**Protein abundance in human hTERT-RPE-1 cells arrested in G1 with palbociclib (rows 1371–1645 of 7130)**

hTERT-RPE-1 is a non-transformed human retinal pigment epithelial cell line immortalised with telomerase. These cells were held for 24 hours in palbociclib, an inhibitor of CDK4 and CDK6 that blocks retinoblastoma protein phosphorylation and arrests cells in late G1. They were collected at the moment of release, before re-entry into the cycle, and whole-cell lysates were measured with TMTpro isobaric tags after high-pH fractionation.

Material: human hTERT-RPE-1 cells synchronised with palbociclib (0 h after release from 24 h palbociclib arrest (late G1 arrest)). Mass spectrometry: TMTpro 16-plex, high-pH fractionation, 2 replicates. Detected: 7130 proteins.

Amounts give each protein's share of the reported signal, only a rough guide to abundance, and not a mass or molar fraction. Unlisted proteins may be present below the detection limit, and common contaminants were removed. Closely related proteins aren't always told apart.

  ALDH4A1 – Delta-1-pyrroline-5-carboxylate dehydrogenase, mitochondrial; 0.019%
  PRPF4 – U4/U6 small nuclear ribonucleoprotein Prp4; 0.019%
  ZC3H7A – Zinc finger CCCH domain-containing protein 7A; 0.019%
  ANKHD1 – Ankyrin repeat and KH domain-containing protein 1; 0.019%
  BCAR1 – Breast cancer anti-estrogen resistance protein 1; 0.019%
  EXOC3 – Exocyst complex component 3; 0.019%
  VWA8 – von Willebrand factor A domain-containing protein 8; 0.019%
  NDUFV1 – NADH dehydrogenase [ubiquinone] flavoprotein 1, mitochondrial; 0.019%
  DLG1 – Disks large homolog 1; 0.019%
  PUM3 – Pumilio homolog 3; 0.019%
  ATP5F1C – ATP synthase F(1) complex subunit gamma, mitochondrial; 0.019%
  CLINT1 – Clathrin interactor 1; 0.019%
  IDI1 – Isopentenyl-diphosphate Delta-isomerase 1; 0.019%
  VDAC3 – Non-selective voltage-gated ion channel VDAC3; 0.019%
  ARHGEF28 – Rho guanine nucleotide exchange factor 28; 0.019%
  PSMA3 – Proteasome subunit alpha type-3; 0.019%
  RCC2 – Protein RCC2; 0.019%
  ARPC1B – Actin-related protein 2/3 complex subunit 1B; 0.019%
  MAT2B – Methionine adenosyltransferase 2 subunit beta; 0.019%
  MPST – 3-mercaptopyruvate sulfurtransferase; 0.019%
  RPL34 – Large ribosomal subunit protein eL34; 0.019%
  DNM2 – Dynamin-2; 0.019%
  PMPCB – Mitochondrial-processing peptidase subunit beta; 0.019%
  ERLIN2 – Erlin-2; 0.019%
  RPL22 – Large ribosomal subunit protein eL22; 0.019%
  CPOX – Oxygen-dependent coproporphyrinogen-III oxidase, mitochondrial; 0.019%
  SRM – Spermidine synthase; 0.019%
  TM9SF2 – Transmembrane 9 superfamily member 2; 0.018%
  UBE4B – Ubiquitin conjugation factor E4 B; 0.018%
  FAM3C – Protein FAM3C; 0.018%
  COG1 – Conserved oligomeric Golgi complex subunit 1; 0.018%
  RHEB – GTP-binding protein Rheb; 0.018%
  RPL27A – Large ribosomal subunit protein uL15; 0.018%
  ZRANB2 – Zinc finger Ran-binding domain-containing protein 2; 0.018%
  PRP4K – Serine/threonine-protein kinase PRP4 homolog; 0.018%
  SERPINB6 – Serpin B6; 0.018%
  PARN – Poly(A)-specific ribonuclease PARN; 0.018%
  ANXA4 – Annexin A4; 0.018%
  STT3B – Dolichyl-diphosphooligosaccharide--protein glycosyltransferase subunit STT3B; 0.018%
  PGLS – 6-phosphogluconolactonase; 0.018%
  GIPC1 – PDZ domain-containing protein GIPC1; 0.018%
  EIF4A2 – Eukaryotic initiation factor 4A-II; 0.018%
  MYEF2 – Myelin expression factor 2; 0.018%
  SNAP23 – Synaptosomal-associated protein 23; 0.018%
  PES1 – Pescadillo homolog; 0.018%
  BRD4 – Bromodomain-containing protein 4; 0.018%
  COL12A1 – Collagen alpha-1(XII) chain; 0.018%
  NXF1 – Nuclear RNA export factor 1; 0.018%
  VPS4B – Vacuolar protein sorting-associated protein 4B; 0.018%
  CAPZA2 – F-actin-capping protein subunit alpha-2; 0.018%
  UBE3A – Ubiquitin-protein ligase E3A; 0.018%
  PFDN2 – Prefoldin subunit 2; 0.018%
  ARID1A – AT-rich interactive domain-containing protein 1A; 0.018%
  CDK5RAP3 – CDK5 regulatory subunit-associated protein 3; 0.018%
  PSPC1 – Paraspeckle component 1; 0.018%
  ENAH – Protein enabled homolog; 0.018%
  MLEC – Malectin; 0.018%
  KIF4A – Chromosome-associated kinesin KIF4A; 0.018%
  DDX27 – Probable ATP-dependent RNA helicase DDX27; 0.018%
  G3BP2 – Ras GTPase-activating protein-binding protein 2; 0.018%
  EPS8 – Epidermal growth factor receptor kinase substrate 8; 0.018%
  RFC4 – Replication factor C subunit 4; 0.018%
  CC2D1A – Coiled-coil and C2 domain-containing protein 1A; 0.018%
  HNRNPH3 – Heterogeneous nuclear ribonucleoprotein H3; 0.018%
  POLR3A – DNA-directed RNA polymerase III subunit RPC1; 0.018%
  BYSL – Bystin; 0.018%
  NEDD4L – E3 ubiquitin-protein ligase NEDD4-like; 0.018%
  KANK2 – KN motif and ankyrin repeat domain-containing protein 2; 0.018%
  CAMSAP1 – Calmodulin-regulated spectrin-associated protein 1; 0.018%
  SRPK1 – SRSF protein kinase 1; 0.018%
  GRPEL1 – GrpE protein homolog 1, mitochondrial; 0.018%
  CBX5 – Chromobox protein homolog 5; 0.018%
  UBE2M – NEDD8-conjugating enzyme Ubc12; 0.018%
  KIF1B – Kinesin-like protein KIF1B; 0.018%
  PTPN14 – Tyrosine-protein phosphatase non-receptor type 14; 0.018%
  NACA – Nascent polypeptide-associated complex subunit alpha; 0.018%
  MRPS9 – Small ribosomal subunit protein uS9m; 0.018%
  ACOT9 – Acyl-coenzyme A thioesterase 9, mitochondrial; 0.018%
  RASA3 – Ras GTPase-activating protein 3; 0.018%
  TM9SF3 – Transmembrane 9 superfamily member 3; 0.018%
  UTP25 – U3 small nucleolar RNA-associated protein 25 homolog; 0.018%
  HADHB – Trifunctional enzyme subunit beta, mitochondrial; 0.018%
  RPLP1 – Large ribosomal subunit protein P1; 0.018%
  HMGCS1 – Hydroxymethylglutaryl-CoA synthase, cytoplasmic; 0.018%
  RAP1B – Ras-related protein Rap-1b; 0.018%
  EIF2D – Eukaryotic translation initiation factor 2D; 0.018%
  VCAN – Versican core protein; 0.018%
  MRPS27 – Small ribosomal subunit protein mS27; 0.018%
  INTS1 – Integrator complex subunit 1; 0.018%
  MON2 – Protein MON2 homolog; 0.018%
  WASF2 – Actin-binding protein WASF2; 0.018%
  MAPK1 – Mitogen-activated protein kinase 1; 0.018%
  MXRA8 – Matrix remodeling-associated protein 8; 0.018%
  PRRC2B – Protein PRRC2B; 0.018%
  CIP2A – Protein CIP2A; 0.018%
  NCLN – BOS complex subunit NCLN; 0.018%
  SLC16A3 – Monocarboxylate transporter 4; 0.018%
  RIN1 – Ras and Rab interactor 1; 0.018%
  TRIP13 – Pachytene checkpoint protein 2 homolog; 0.018%
  ARHGEF12 – Rho guanine nucleotide exchange factor 12; 0.018%
  VPS26A – Vacuolar protein sorting-associated protein 26A; 0.018%
  STK39 – STE20/SPS1-related proline-alanine-rich protein kinase; 0.018%
  PSD3 – PH and SEC7 domain-containing protein 3; 0.018%
  ARFGAP3 – ADP-ribosylation factor GTPase-activating protein 3; 0.018%
  ITGA11 – Integrin alpha-11; 0.018%
  RBM26 – RNA-binding protein 26; 0.018%
  PEX19 – Peroxisomal biogenesis factor 19; 0.018%
  CTR9 – RNA polymerase-associated protein CTR9 homolog; 0.017%
  MAGOH – Protein mago nashi homolog; 0.017%
  IRGQ – Immunity-related GTPase family Q protein; 0.017%
  NUDCD3 – NudC domain-containing protein 3; 0.017%
  MAP7D3 – MAP7 domain-containing protein 3; 0.017%
  BMS1 – Ribosome biogenesis protein BMS1 homolog; 0.017%
  EIF2B1 – Translation initiation factor eIF2B subunit alpha; 0.017%
  AFG2A – ATPase family gene 2 protein homolog A; 0.017%
  UBR2 – E3 ubiquitin-protein ligase UBR2; 0.017%
  ARFGAP1 – ADP-ribosylation factor GTPase-activating protein 1; 0.017%
  ARHGAP22 – Rho GTPase-activating protein 22; 0.017%
  PCNT – Pericentrin; 0.017%
  CRKL – Crk-like protein; 0.017%
  CRNKL1 – Crooked neck-like protein 1; 0.017%
  ACBD3 – Golgi resident protein GCP60; 0.017%
  RTF2 – Replication termination factor 2; 0.017%
  CPNE1 – Copine-1; 0.017%
  EFHD2 – EF-hand domain-containing protein D2; 0.017%
  STXBP3 – Syntaxin-binding protein 3; 0.017%
  FAF1 – FAS-associated factor 1; 0.017%
  ANAPC1 – Anaphase-promoting complex subunit 1; 0.017%
  PKN2 – Serine/threonine-protein kinase N2; 0.017%
  RAB18 – Ras-related protein Rab-18; 0.017%
  PBDC1 – Protein PBDC1; 0.017%
  SAP18 – Histone deacetylase complex subunit SAP18; 0.017%
  CYP51A1 – Lanosterol 14-alpha demethylase; 0.017%
  PPM1F – Protein phosphatase 1F; 0.017%
  PPIF – Peptidyl-prolyl cis-trans isomerase F, mitochondrial; 0.017%
  PSMD8 – 26S proteasome non-ATPase regulatory subunit 8; 0.017%
  HSD17B10 – 3-hydroxyacyl-CoA dehydrogenase type-2; 0.017%
  RMDN1 – Regulator of microtubule dynamics protein 1; 0.017%
  CCDC93 – Coiled-coil domain-containing protein 93; 0.017%
  FLOT1 – Flotillin-1; 0.017%
  HNRNPH2 – Heterogeneous nuclear ribonucleoprotein H2; 0.017%
  PPME1 – Protein phosphatase methylesterase 1; 0.017%
  SAMM50 – Sorting and assembly machinery component 50 homolog; 0.017%
  CC2D1B – Coiled-coil and C2 domain-containing protein 1B; 0.017%
  CLPTM1 – Putative lipid scramblase CLPTM1; 0.017%
  COPS3 – COP9 signalosome complex subunit 3; 0.017%
  PTGES2 – Prostaglandin E synthase 2; 0.017%
  RAB34 – Ras-related protein Rab-34; 0.017%
  AK3 – GTP:AMP phosphotransferase AK3, mitochondrial; 0.017%
  NUP160 – Nuclear pore complex protein Nup160; 0.017%
  WDR36 – WD repeat-containing protein 36; 0.017%
  PSMA2 – Proteasome subunit alpha type-2; 0.017%
  MICU1 – Calcium uptake protein 1, mitochondrial; 0.017%
  DDX10 – Probable ATP-dependent RNA helicase DDX10; 0.017%
  SOD2 – Superoxide dismutase [Mn], mitochondrial; 0.017%
  RAB14 – Ras-related protein Rab-14; 0.017%
  CEBPZ – CCAAT/enhancer-binding protein zeta; 0.017%
  PALS1 – Protein PALS1; 0.017%
  AARSD1 – Alanyl-tRNA editing protein Aarsd1; 0.017%
  VCPIP1 – Deubiquitinating protein VCPIP1; 0.017%
  GSPT1 – Eukaryotic peptide chain release factor GTP-binding subunit ERF3A; 0.017%
  PGM5 – Phosphoglucomutase-like protein 5; 0.017%
  SEC22B – Vesicle-trafficking protein SEC22b; 0.017%
  UBAP2 – Ubiquitin-associated protein 2; 0.017%
  POLDIP3 – Polymerase delta-interacting protein 3; 0.017%
  USP16 – Ubiquitin carboxyl-terminal hydrolase 16; 0.017%
  GLO1 – Lactoylglutathione lyase; 0.017%
  CDC42BPA – Serine/threonine-protein kinase MRCK alpha; 0.017%
  AASS – Alpha-aminoadipic semialdehyde synthase, mitochondrial; 0.017%
  FRMD6 – FERM domain-containing protein 6; 0.017%
  KPNA6 – Importin subunit alpha-7; 0.017%
  KIF2A – Kinesin-like protein KIF2A; 0.017%
  EPS8L2 – Epidermal growth factor receptor kinase substrate 8-like protein 2; 0.017%
  ANXA7 – Annexin A7; 0.017%
  ACAD9 – Complex I assembly factor ACAD9, mitochondrial; 0.017%
  SUCLG1 – Succinate--CoA ligase [ADP/GDP-forming] subunit alpha, mitochondrial; 0.017%
  SERPINB8 – Serpin B8; 0.017%
  ACOT7 – Cytosolic acyl coenzyme A thioester hydrolase; 0.017%
  TSG101 – Tumor susceptibility gene 101 protein; 0.017%
  SEC13 – Protein SEC13 homolog; 0.017%
  PNPLA6 – Patatin-like phospholipase domain-containing protein 6; 0.017%
  CUL4A – Cullin-4A; 0.017%
  ACSL1 – Long-chain-fatty-acid--CoA ligase 1; 0.017%
  SEC23B – Protein transport protein Sec23B; 0.017%
  PIK3C2A – Phosphatidylinositol 4-phosphate 3-kinase C2 domain-containing subunit alpha; 0.017%
  OSBPL9 – Oxysterol-binding protein-related protein 9; 0.017%
  EWSR1 – RNA-binding protein EWS; 0.017%
  VPS53 – Vacuolar protein sorting-associated protein 53 homolog; 0.017%
  NT5C2 – Cytosolic purine 5'-nucleotidase; 0.017%
  ATP2C1 – Calcium-transporting ATPase type 2C member 1; 0.017%
  NAE1 – NEDD8-activating enzyme E1 regulatory subunit; 0.017%
  LYAR – Cell growth-regulating nucleolar protein; 0.017%
  PKN1 – Serine/threonine-protein kinase N1; 0.017%
  HMBS – Porphobilinogen deaminase; 0.017%
  FAT1 – Protocadherin Fat 1; 0.017%
  CEP131 – Centrosomal protein of 131 kDa; 0.017%
  FSTL1 – Follistatin-related protein 1; 0.017%
  MTHFD2 – Bifunctional methylenetetrahydrofolate dehydrogenase/cyclohydrolase, mitochondrial; 0.017%
  CWF19L1 – CWF19-like protein 1; 0.016%
  DIS3L2 – DIS3-like exonuclease 2; 0.016%
  FTO – Alpha-ketoglutarate-dependent dioxygenase FTO; 0.016%
  H2BC20P – Putative histone H2B type 2-C; 0.016%
  UBR1 – E3 ubiquitin-protein ligase UBR1; 0.016%
  CENPE – Centromere-associated protein E; 0.016%
  KIF11 – Kinesin-like protein KIF11; 0.016%
  SEC62 – Translocation protein SEC62; 0.016%
  ECHDC1 – Ethylmalonyl-CoA decarboxylase; 0.016%
  TUBGCP3 – Gamma-tubulin complex component 3; 0.016%
  SH3GLB2 – Endophilin-B2; 0.016%
  DNAJC9 – DnaJ homolog subfamily C member 9; 0.016%
  WDR43 – WD repeat-containing protein 43; 0.016%
  PLAT – Tissue-type plasminogen activator; 0.016%
  TMEM43 – Transmembrane protein 43; 0.016%
  GYS1 – Glycogen [starch] synthase, muscle; 0.016%
  DIP2B – Disco-interacting protein 2 homolog B; 0.016%
  MIA2 – Melanoma inhibitory activity protein 2; 0.016%
  ADD1 – Alpha-adducin; 0.016%
  ATP6V0A1 – V-type proton ATPase 116 kDa subunit a 1; 0.016%
  CRIM1 – Cysteine-rich motor neuron 1 protein; 0.016%
  MICAL1 – [F-actin]-monooxygenase MICAL1; 0.016%
  AP3M1 – AP-3 complex subunit mu-1; 0.016%
  SHROOM3 – Protein Shroom3; 0.016%
  SNRPA1 – U2 small nuclear ribonucleoprotein A'; 0.016%
  MRPS22 – Small ribosomal subunit protein mS22; 0.016%
  CD151 – CD151 antigen; 0.016%
  USP8 – Ubiquitin carboxyl-terminal hydrolase 8; 0.016%
  ATP5PO – ATP synthase peripheral stalk subunit OSCP, mitochondrial; 0.016%
  PPP6C – Serine/threonine-protein phosphatase 6 catalytic subunit; 0.016%
  RELCH – RAB11-binding protein RELCH; 0.016%
  CZIB – CXXC motif containing zinc binding protein; 0.016%
  STK10 – Serine/threonine-protein kinase 10; 0.016%
  NT5DC1 – 5'-nucleotidase domain-containing protein 1; 0.016%
  VRK1 – Serine/threonine-protein kinase VRK1; 0.016%
  PPP5C – Serine/threonine-protein phosphatase 5; 0.016%
  ACTL6A – Actin-like protein 6A; 0.016%
  SUN2 – SUN domain-containing protein 2; 0.016%
  DCTN4 – Dynactin subunit 4; 0.016%
  NFKB1 – Nuclear factor NF-kappa-B p105 subunit; 0.016%
  SUN1 – SUN domain-containing protein 1; 0.016%
  NOL11 – Nucleolar protein 11; 0.016%
  BPTF – Nucleosome-remodeling factor subunit BPTF; 0.016%
  ZCCHC8 – Zinc finger CCHC domain-containing protein 8; 0.016%
  RPL27 – Large ribosomal subunit protein eL27; 0.016%
  ARPC3 – Actin-related protein 2/3 complex subunit 3; 0.016%
  FXR2 – RNA-binding protein FXR2; 0.016%
  ARF1 – ADP-ribosylation factor 1; 0.016%
  SEC24A – Protein transport protein Sec24A; 0.016%
  UBLCP1 – Ubiquitin-like domain-containing CTD phosphatase 1; 0.016%
  TBC1D15 – TBC1 domain family member 15; 0.016%
  USP39 – Ubiquitin carboxyl-terminal hydrolase 39; 0.016%
  SHC1 – SHC-transforming protein 1; 0.016%
  MRPS31 – Small ribosomal subunit protein mS31; 0.016%
  CSNK2A2 – Casein kinase II subunit alpha'; 0.016%
  PCNP – PEST proteolytic signal-containing nuclear protein; 0.016%
  CALCOCO2 – Calcium-binding and coiled-coil domain-containing protein 2; 0.016%
  RUFY1 – RUN and FYVE domain-containing protein 1; 0.016%
  TRIP6 – Thyroid receptor-interacting protein 6; 0.016%
  SPARC – SPARC; 0.016%
  NF2 – Merlin; 0.016%
  NUP62 – Nuclear pore glycoprotein p62; 0.016%
  PNMA2 – Paraneoplastic antigen Ma2; 0.016%
  FAM114A2 – Protein FAM114A2; 0.016%
  GPC1 – Glypican-1; 0.016%
  TARDBP – TAR DNA-binding protein 43; 0.016%
  FKBP5 – Peptidyl-prolyl cis-trans isomerase FKBP5; 0.016%
  VPS45 – Vacuolar protein sorting-associated protein 45; 0.016%
  STOML2 – Stomatin-like protein 2, mitochondrial; 0.016%
  FMNL3 – Formin-like protein 3; 0.016%
  RBMX – RNA-binding motif protein, X chromosome; 0.016%
  CLASP2 – CLIP-associating protein 2; 0.016%
  UFD1 – Ubiquitin recognition factor in ER-associated degradation protein 1; 0.016%
  GRB2 – Growth factor receptor-bound protein 2; 0.016%
  SARM1 – NAD(+) hydrolase SARM1; 0.016%
  EPHB2 – Ephrin type-B receptor 2; 0.016%
  F3 – Tissue factor; 0.016%